## Danio rerio parp2, Poly [ADP-ribose] polymerase

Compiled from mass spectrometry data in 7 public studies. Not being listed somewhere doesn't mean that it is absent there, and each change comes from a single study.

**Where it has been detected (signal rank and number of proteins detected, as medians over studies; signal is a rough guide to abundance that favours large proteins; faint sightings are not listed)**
  sperm — rank 150 of 4700 (1 study)
  embryo — rank 1800 of 5700 (2 studies, 1700 to 1900)
  larva — rank 2100 of 6000 (1 study)
  larval trunk — rank 3700 of 6800 (1 study)
  PAC2 cells — rank 3700 of 6400 (1 study)
  liver — rank 3400 of 5200 (1 study)